Zea mays psbB (Photosystem II CP47 reaction center protein)

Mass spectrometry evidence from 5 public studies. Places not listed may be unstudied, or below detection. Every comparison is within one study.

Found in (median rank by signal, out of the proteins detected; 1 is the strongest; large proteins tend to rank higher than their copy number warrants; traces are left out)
- leaf; #78 of 1400 (2 studies, 12 to 140)
- leaf (Zea mays with Bipolaris maydis); #260 of 680 (1 study)

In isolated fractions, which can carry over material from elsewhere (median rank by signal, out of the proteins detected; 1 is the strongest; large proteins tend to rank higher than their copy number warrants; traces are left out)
- leaf, depleted of abundant proteins; #310 of 2100 (1 study)

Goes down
- PEG osmotic stress vs control in sensitive line [leaves of popcorn maize seedlings of the osmotic-sensitive inbred line 1877-3]: 9.2-fold (n=3)

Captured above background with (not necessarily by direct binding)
- GFP-ZmENR1 pull-down vs wild-type control pull-down [anti-GFP pull-downs from chloroplasts isolated from maize anthers]: quantified only in GFP-ZmENR1 (n=3)